FBP1, Fructose-1,6-bisphosphatase 1 in Oryctolagus cuniculus

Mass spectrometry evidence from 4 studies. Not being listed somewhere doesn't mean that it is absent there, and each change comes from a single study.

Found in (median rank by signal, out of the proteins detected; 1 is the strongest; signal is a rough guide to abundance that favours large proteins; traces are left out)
• liver — #88 of 800 (3 studies, 79 to 120)
• liver (Oryctolagus cuniculus with Rabbit haemorrhagic disease virus) — #120 of 1200 (1 study)
• seminal plasma — #78 of 460 (1 study)